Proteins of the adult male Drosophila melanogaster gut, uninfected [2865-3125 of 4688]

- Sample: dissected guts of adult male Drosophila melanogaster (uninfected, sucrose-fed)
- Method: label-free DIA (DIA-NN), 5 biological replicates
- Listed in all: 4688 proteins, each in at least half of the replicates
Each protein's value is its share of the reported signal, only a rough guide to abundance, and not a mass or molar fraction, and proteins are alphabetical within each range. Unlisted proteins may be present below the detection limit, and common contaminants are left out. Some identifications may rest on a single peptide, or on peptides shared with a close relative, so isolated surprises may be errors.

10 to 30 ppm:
Acp62F (Accessory gland protein Acp62F) [O46202]; AdipoR (Adiponectin receptor protein) [Q9VCY8]; Adk2 (Adenosine kinase) [Q9VU38]; Agps (Alkylglycerone-phosphate synthase) [Q9V778]; AK-3 (Arginine kinase) [Q9VF23]; Alg1 (ALG1, chitobiosyldiphosphodolichol beta-mannosyltransferase) [Q9VEE9]; alpha-Est1 (Alpha-Esterase-1) [Q9VIC3]; alpha-Est4 (Alpha-Esterase-4) [Q9VIC0]; alpha-Est8 (Carboxylic ester hydrolase) [Q9VIB3]; Alsin2 (Putative RNA-binding protein Alsin2) [Q9VVI1]; anon-15Db (Kinesin-like protein unc-104) [Q9VX80]; anon-WO0118547.426 (LD38634p) [Q9VHW5]; APP-BP1 (Nedd8-activating enzyme E1 regulatory subunit) [Q9VTE9]; Arts (Artemis, isoform B) [M9PFR8]; Ask1 (Apoptotic signal-regulating kinase 1, isoform C) [Q9VDS9]; asrij (OCIA domain-containing protein 1) [Q9W1X9]; Atg17 (Autophagy-related 17, isoform B) [Q7KTS2]; babos (Babos, isoform A) [Q9W258]; bb8 (Glutamate dehydrogenase) [Q9VCN3].
BcDNA:AT09463 (Uncharacterized protein, isoform A) [Q9VDT4]; BEAF-32 (Boundary element associated factor) [Q7JN06]; BEST:GM10035 (Uncharacterized protein, isoform C) [Q7PLP5]; BNIP3 (BNIP3, isoform A) [Q9VPD6]; Bruce (BIR repeat containing ubiquitin-conjugating enzyme, isoform B) [A0A0B4KG50]; bs30c03.y1 (FI13205p) [Q9VQS0]; btz (Protein CASC3) [A0A0B4KH64]; Bub3 (Bub3, isoform A) [Q9VAJ2]; BVRA (Trans-1,2-dihydrobenzene-1,2-diol dehydrogenase) [M9PE54]; Bx42 (Puff-specific protein Bx42) [P39736]; c12.1 (Protein CWC15 homolog) [Q9V3B6]; CAH7 (Carbonic anhydrase) [Q9VH26]; CalpB (Calpain-B) [Q9VT65]; casp (Caspar, isoform A) [Q7JUP3]; CCG31673 (Glyoxylate reductase/hydroxypyruvate reductase) [Q9VII9]; Ccm3 (Cerebral cavernous malformation 3) [Q9VF70]; CG11583 (Ribosome biogenesis protein BRX1 homolog) [Q9VZE6]; CG14286 (UPF0488 protein CG14286) [Q9VE11]; CG14646-RA (GEO13452p1) [F2FBC0].
CG15675 (GM01014p) [Q8T3P2]; CG17014 (LD01461p) [Q95RY2]; CG17683 (Probable cytosolic Fe-S cluster assembly factor CG17683) [Q8SYS7]; CG32669 (Putative sodium-dependent multivitamin transporter) [P83740]; CG32750 (Vanin-like protein 3) [P83548]; CG5641 (Interleukin enhancer-binding factor 2 homolog) [Q9VG73]; CG6073 (Protein HGH1 homolog) [Q9VBG6]; CG6316 (LD47413p) [Q8SZY9]; CG7218 (Protein TAPT1 homolog) [Q9VED0]; CG7701 (Uncharacterized protein, isoform C) [A8DY97]; Cht4 (Chitinase 4) [Q9W2M6]; Cht9 (Chitinase 9) [Q9W2M5]; CLIP-190 (Restin homolog) [Q9VJE5]; Cog4 (Conserved oligomeric Golgi complex subunit 4) [Q95TN4]; Cont (Contactin) [Q9VN14]; Coq4 (Ubiquinone biosynthesis protein COQ4 homolog, mitochondrial) [Q9VVG6]; Coq5 (2-methoxy-6-polyprenyl-1,4-benzoquinol methylase, mitochondrial) [Q9VYF8]; Coq9 (Ubiquinone biosynthesis protein COQ9, mitochondrial) [Q8MKN0]; Cox11 (Cytochrome c oxidase assembly protein COX11, mitochondrial) [Q9VMQ6].
CSN7 (COP9 signalosome complex subunit 7) [Q9V4S8]; CT10168 (GH05102p) [Q9VR44]; Ctl1 (Choline transporter-like 1) [Q9VZE7]; Ctl2 (Choline transporter-like 2) [Q9VAP3]; Ctps (CTP synthase) [Q9VUL1]; Cyp311a1 (Probable cytochrome P450 311a1) [Q9VYQ7]; Cyp4d8 (Cytochrome P450 4d8) [Q9VS79]; dco (Discs overgrown protein kinase) [O76324]; DEF8 (Differentially expressed in FDCP 8 homolog) [Q9VTT9]; Dmel\CG1146 (GH12037p) [Q9W009]; Dmel\CG12567 (LD01937p) [Q7PLS1]; Dmel\CG12883 (IP04131p) [Q9VB09]; Dmel\CG13097 (U3 small nucleolar ribonucleoprotein protein MPP10) [Q9VLK1]; Dmel\CG14450 (RE67859p) [Q9VNR9]; Dmel\CG14777 (IP10007p) [Q9W588]; Dmel\CG15611 (Uncharacterized protein, isoform A) [A1ZAQ4]; Dmel\CG1578 (Diphthine--ammonia ligase) [Q8MRI4]; Dmel\CG15818 (LP02603p) [Q9VM16]; Dmel\CG1622 (Pre-mRNA-splicing factor 38) [Q9VYE9].
Dmel\CG1677 (FI03239p) [Q9W3R9]; Dmel\CG16787 (FI07217p) [Q9W1F2]; Dmel\CG16995 (FI16842p1) [Q9VQA7]; Dmel\CG17493 (Uncharacterized protein, isoform B) [M9PGG8]; Dmel\CG17575 (Uncharacterized protein, isoform B) [A0A0B4JCT2]; Dmel\CG17841 (BcDNA.GH12326) [Q9V3S7]; Dmel\CG18662 (Sex-regulated protein janus-B) [Q9VLG0]; Dmel\CG2091 (m7GpppX diphosphatase) [Q9VNH5]; Dmel\CG2310 (RE06389p) [Q7JZY1]; Dmel\CG2540 (Gamma-glutamylcyclotransferase) [Q9VYK7]; Dmel\CG3061 (RH07106p) [Q9VFP0]; Dmel\CG31370 (IP10876p) [Q9VBS8]; Dmel\CG31717 (AT30094p) [Q8T8T9]; Dmel\CG32483 (Retinoid-inducible serine carboxypeptidase) [Q8IRI8]; Dmel\CG33181 (Uncharacterized protein, isoform C) [A8JV32]; Dmel\CG3534 (Xylulose kinase) [Q9VEQ0]; Dmel\CG4053 (Peptidase S1 domain-containing protein) [Q9VEM7]; Dmel\CG4408 (Zinc carboxypeptidase A 1) [Q9VCM8]; Dmel\CG5080 (LD34147p) [Q7K3E2].
Dmel\CG5323 (GEO08987p1) [Q7JVK8]; Dmel\CG5515 (FI08802p) [Q9VCB9]; Dmel\CG5555 (BRCA1-associated protein) [A0A0B4KHR2]; Dmel\CG5608 (Protein VAC14 homolog) [Q9VG59]; Dmel\CG5611 (IP11341p) [Q9VB17]; Dmel\CG5828 (4'-phosphopantetheine phosphatase) [Q9VMU2]; Dmel\CG6071 (Aminopeptidase N) [Q9VTL4]; Dmel\CG6321 (LD15494p) [Q9VTD9]; Dmel\CG6329 (Protein quiver) [Q7K188]; Dmel\CG6686 (LD23187p) [Q95TU2]; Dmel\CG6937 (RRM domain-containing protein) [Q9VCY1]; Dmel\CG6962 (LD28817p) [Q9VGH0]; Dmel\CG7084 (RH23644p) [Q9VD40]; Dmel\CG7536 (LD30826p) [Q9VWZ2]; Dmel\CG7565 (FI19480p1) [Q9VSC9]; Dmel\CG7600 (Protein FAM91A1) [Q9XZ12]; Dmel\CG7656 (FI11905p) [Q9VUR4]; Dmel\CG7878 (RNA helicase) [Q7K4L8]; Dmel\CG7882 (IP16073p) [Q0IGX4].
Dmel\CG8249 (FI02132p) [A1ZA52]; Dmel\CG8578 (LD07988p) [Q9VXN3]; Dmel\CG8646 (RE14504p) [Q8SZ72]; Dmel\CG9257 (Malectin domain-containing protein) [Q9VIG0]; Dmel\CG9706 (Uncharacterized protein, isoform C) [A0A4D6K3L8]; Dmel\CG9915 (Uncharacterized protein, isoform B) [A8JV07]; Dmel\CG9993 (Uncharacterized protein) [Q9W2R1]; DmRH27 (RNA helicase) [Q9VTC1]; dor (Vacuolar protein sorting-associated protein 18 homolog) [Q24314]; DS00941.11 (CG33306 protein) [Q7KTA2]; Dsor1 (Dual specificity mitogen-activated protein kinase kinase dSOR1) [Q24324]; EMC4 (ER membrane protein complex subunit 4) [Q9VNQ3]; Eps-15 (Epidermal growth factor receptor pathway substrate clone 15, isoform A) [Q9W111]; Fbp1 (Fat-body protein 1) [Q04691]; Fibp (Fibp, isoform K) [Q9VW45]; Flad1 (FAD synthase) [Q9VYI5]; flfl (Serine/threonine-protein phosphatase 4 regulatory subunit 3) [Q9VFS5]; fliI (Protein flightless-1) [Q24020]; Fntb (Protein farnesyltransferase subunit beta) [Q9VEV7].
frc (UDP-sugar transporter UST74c) [Q95YI5]; Frq2 (Frequenin-2) [Q9VWX8]; galla-1 (MIP18 family protein galla-1) [Q9V968]; Gba1a (Glucosylceramidase) [Q9VCJ4]; GCC185 (FI04457p) [Q9VGE4]; GCS1 (Mannosyl-oligosaccharide glucosidase) [Q9VZ04]; GM130 (Golgi matrix protein 130 kD) [Q9W289]; Gmppa (Mannose-1-phosphate guanylyltransferase regulatory subunit alpha) [Q8SXU3]; Golgin245 (Golgin-245) [Q9W1R3]; GstE13 (Glutathione S transferase E13, isoform A) [Q7JVI6]; Hcf (Host cell factor) [Q9V4C8]; Herc4 (HECT and RLD domain containing E3 ubiquitin ligase 4, isoform C) [E8NHA2]; Hmgcl (Hydroxymethylglutaryl-CoA lyase) [Q9VM58]; hook (Protein hook) [Q24185]; Hsp26 (Heat shock protein 26) [P02517]; Hyccin (GH21176p) [Q7K1C5]; i207 (FI20216p1) [Q9W550]; Idgf2 (Chitinase-like protein Idgf2) [Q9V3D4]; Inx3 (Innexin inx3) [Q9VAS7].
Irk1 (Inwardly rectifying potassium channel 1, isoform F) [A0A0B4KH86]; Jon99Fi (Jonah 99Fi) [Q9VA66]; Kap-alpha1 (Importin subunit alpha) [O76521]; kumpel (Kin of rumpel, isoform D) [Q9VBK1]; l(1)G0020 (RNA cytidine acetyltransferase) [Q9W3C1]; l(2)k09848 (LD47540p) [Q7K4B2]; l(3)07882 (Nucleolar protein 14 homolog) [Q9VEJ2]; LD30049 (LD30049p) [Q9W047]; LKRSDH (Lysine ketoglutarate reductase/saccharopine dehydrogenase, isoform A) [Q9VLX0]; lola (Longitudinals lacking protein, isoforms F/I/K/T) [Q867Z4]; LSm1 (U6 snRNA-associated Sm-like protein LSm1) [Q9W2K2]; MBD-like (Methyl-CpG binding domain protein-like, isoform C) [A0A0B4KGZ0]; Mical ([F-actin]-monooxygenase Mical) [Q86BA1]; mindy3 (Ubiquitin carboxyl-terminal hydrolase MINDY-3 homolog) [Q9VWN5]; MRG15 (NuA4 complex subunit EAF3 homolog) [Q9Y0I1]; mRpL33 (Large ribosomal subunit protein bL33m) [Q9W4L1]; mRpL34 (Large ribosomal subunit protein bL34m) [Q0E959]; mRpL35 (Large ribosomal subunit protein bL35m) [Q8MS27]; mRpL38 (Mitochondrial ribosomal protein L38) [Q9VY48].
mRpL39 (Large ribosomal subunit protein mL39) [Q9VUJ0]; mRpL46 (39S ribosomal protein L46, mitochondrial) [Q9W086]; mRpS30 (GH05406p) [Q9VXP3]; mRpS33 (Small ribosomal subunit protein mS33) [Q9VEV5]; mRpS6 (Small ribosomal subunit protein bS6m) [Q9VZD5]; mRpS7 (Small ribosomal subunit protein uS7m) [Q9VKX4]; mRRF1 (Ribosome-recycling factor, mitochondrial) [Q9VSW4]; Mtr4 (RNA helicase) [Q9Y134]; Muc68D (GH09355p) [Q9VTN2]; NAAT1 (Sodium-dependent nutrient amino acid transporter 1) [Q9W4C5]; Nab2 (Zinc finger CCCH domain-containing protein 14) [Q9V3H9]; Nct (Nicastrin) [Q9VC27]; ND-AGGG (GEO11417p1) [Q7PL91]; NdufAF4 (NADH dehydrogenase [ubiquinone] 1 alpha subcomplex assembly factor 4) [Q9VH39]; Nmd3 (60S ribosomal export protein NMD3) [O46050]; noi (Splicing factor 3A subunit 3) [O46106]; Nubpl (Iron-sulfur cluster transfer protein Nubpl) [Q9V9M8]; Nup44A (Nucleoporin seh1) [Q7K2X8]; Nup75 (Nuclear pore complex protein Nup75) [A1YK02].
Nup98-96 (Nuclear pore complex protein Nup98-Nup96) [Q9VCH5]; Obp83cd (Odorant-binding protein 83cd) [Q9VNL1]; Ocrl (Phosphoinositide 5-phosphatase) [O46094]; Oga (O-GlcNAcase) [Q9VDC9]; opm (Opossum, isoform A) [Q9VXY9]; Orct (Organic cation transporter protein) [Q9VCA2]; ORE-8 (GH20226p) [Q7K3Q2]; Ote (Otefin) [P20240]; p115 (General vesicular transport factor p115) [Q9W3N6]; p38c (Putative mitogen-activated protein kinase 14C) [P83100]; Pal2 (Peptidyl-alpha-hydroxyglycine alpha-amidating lyase 2) [Q9W1L5]; PAN3 (PAN2-PAN3 deadenylation complex subunit PAN3) [Q95RR8]; Patronin (Patronin) [A1ZAU8]; Pde1c (Dual specificity calcium/calmodulin-dependent 3',5'-cyclic nucleotide phosphodiesterase 1) [B7YZV4]; Pex1 (Peroxin-1) [Q9VUC7]; PGAP1 (GPI inositol-deacylase) [Q9W495]; Phyhd1 (Uncharacterized protein) [Q9VGY8]; PIG-B (GPI mannosyltransferase 3) [Q9VZM5]; POLDIP2 (Polymerase (DNA-directed), delta interacting protein 2, isoform B) [Q8IPQ6].
ProtA (Protamine A, isoform A) [Q9V3S3]; Prp40 (LD24714p) [Q9VQK5]; Ptp61F (Tyrosine-protein phosphatase non-receptor type 61F) [Q9W0G1]; Ptpa (Serine/threonine-protein phosphatase 2A activator) [Q9VQQ0]; Q9VA71 (FI19924p1); Q9VXA9 (RE04047p); qkr58E-2 (Quaking related 58E-2, isoform A) [Q9W254]; Rab14 (Ras-related protein Rab-14) [Q86BK8]; Rab30 (Ras-related protein Rab-30) [Q9VM50]; RanGAP (Ran GTPase-activating protein) [Q9VIW3]; Rbm13 (Protein MAK16 homolog) [Q9W3B2]; Rip11 (Rab11 interacting protein, isoform A) [Q9VWS3]; RpI1 (DNA-directed RNA polymerase I subunit RPA1) [P91875]; S-Lap2 (Cytosol aminopeptidase) [Q9VSM7]; S-Lap8 (Cytosol aminopeptidase) [Q7K5K9]; Sarm (NAD(+) hydrolase sarm1) [Q6IDD9]; Scp2 (Calcium-binding protein) [O16158]; scramb1 (Phospholipid scramblase) [Q9VT88]; Sec3 (Exocyst complex component 1) [Q9VVG4].
Sec8 (Exocyst complex component 4) [Q9VNH6]; Secp43 (tRNA selenocysteine-associated protein 1) [Q8SXG7]; Sf3a2 (Splicing factor 3A subunit 2) [Q9VU15]; sfl (Bifunctional heparan sulfate N-deacetylase/N-sulfotransferase) [Q9V3L1]; Sfp26Ac (MIP07141p) [C0PV13]; SKI3 (LP07472p) [Q6NNB2]; SkpA (GEO01111p1) [O77430]; sowah (Sosondowah, isoform G) [B7Z0B0]; Sptr (Sepiapterin reductase) [O76752]; ssx (EG:132E8.1 protein) [O76876]; stmA (Protein EFR3 homolog cmp44E) [Q8IGJ0]; Surf1 (SURF1-like protein) [Q9U4F3]; Syx18 (Syntaxin-18) [Q9VC58]; Syx1A (Syntaxin-1A) [Q24547]; t (Beta-alanyl-dopamine/carcinine hydrolase) [Q9W369]; T3dh (Probable hydroxyacid-oxoacid transhydrogenase, mitochondrial) [Q9W265]; Tango11 (Transport and Golgi organization protein 11) [Q961C9]; tank (IP13216p) [Q9VR33]; Tmem186 (Transmembrane protein 186) [Q059A4].
Tmem43 (Transmembrane protein 43 homolog) [Q9VSB9]; Tom6 (GEO13367p1) [Q6IGW6]; Torsin (Torsin-like protein) [O77277]; Trmt10A (tRNA (guanine(9)-N(1))-methyltransferase Trmt10A) [Q9VR56]; Uaf1 (WD repeat-containing protein 48 homolog) [Q1LZ08]; Ugalt (EG:100G10.5 protein) [O76865]; Ugt301D1 (UDP-glucuronosyltransferase) [Q9VJ81]; Ugt35B1 (UDP-glucuronosyltransferase) [Q9VGT0]; Ugt37C2 (UDP-glycosyltransferase family 37 member C2, isoform A) [Q9VJI0]; Ugt49B1 (UDP-glucuronosyltransferase) [Q9W2J4]; uif (Uninflatable, isoform C) [E1JHA6]; vari (FI17352p1) [Q7KT16]; Vti1b (FI17308p1) [B7Z0M0]; Whamy (WHAMM and JMY related, isoform B) [Q0KI93].